Compounds identified in a PBS extract of Streptomyces pratensis culture

Streptomyces pratensis is a soil actinomycete in the Streptomyces flavogriseus group. Wild-type cultures were grown in SY medium and extracted with phosphate-buffered saline, which captures polar, water-soluble compounds. Compounds were named by matching fragment spectra to reference libraries, so most metabolites are not represented.

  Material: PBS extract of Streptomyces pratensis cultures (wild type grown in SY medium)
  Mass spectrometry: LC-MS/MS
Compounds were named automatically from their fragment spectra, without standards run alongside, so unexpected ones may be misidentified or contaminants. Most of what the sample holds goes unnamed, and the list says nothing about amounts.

  2,5-Bis(acetylamino)pentanoic acid
  Ergothioneine
  Glutamic acid
  Glycyl-phenylalanine
  N-Acetylglutamic acid
  Val-Trp

Ergothioneine, a sulfur-containing antioxidant made by actinobacteria and fungi but not by animals, is among the identifications. Glutamic acid and N-acetylglutamic acid belong to the glutamate-to-ornithine route of arginine biosynthesis, and N2,N5-diacetylornithine is a doubly acetylated form of ornithine.